Pseudomonas aeruginosa PA4656 (TIGR01777 family protein) [Q9HVD6]

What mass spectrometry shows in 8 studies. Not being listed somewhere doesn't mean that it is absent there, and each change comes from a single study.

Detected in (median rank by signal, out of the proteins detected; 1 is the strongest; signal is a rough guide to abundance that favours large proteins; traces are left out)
cultured cells (Pseudomonas aeruginosa with Pseudomonas phage WCHPA-P1) — no. 1200 of 3400 (1 study)
cultured cells — no. 1400 of 3300 (6 studies, 920 to 1900)
cultured cells (Pseudomonas aeruginosa with Pseudomonas phage phiKZ) — no. 1800 of 2700 (1 study)

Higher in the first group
Pseudomonas aeruginosa clinical isolate LESB58 grown in cation-adjusted Mueller-Hinton broth | carbenicillin (4 h) vs untreated 4 h control | 1.9× (n=4)